## Mus musculus Dnah9 (Dynein, axonemal, heavy chain 9)

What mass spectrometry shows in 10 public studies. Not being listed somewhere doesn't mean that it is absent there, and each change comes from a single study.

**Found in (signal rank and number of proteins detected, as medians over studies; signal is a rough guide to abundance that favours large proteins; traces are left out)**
- forebrain [rank 1300 of 7600 (1 study)]
- alveolar type 2 cells [rank 1200 of 3700 (1 study)]
- cultured hippocampal neurons [rank 1800 of 4400 (1 study)]
- gonadal white adipocytes [rank 4300 of 7600 (1 study)]
- brain endothelial cells [rank 4300 of 7200 (1 study)]
- lung [rank 4100 of 6300 (3 studies, 2900 to 4900)]
- thalamus [rank 5500 of 8800 (1 study)]

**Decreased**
- hepatocyte Tsc1 knockout with RagA GTP vs wild type [livers of adult female mice after 24 h fasting]: 1.5-fold (n=4)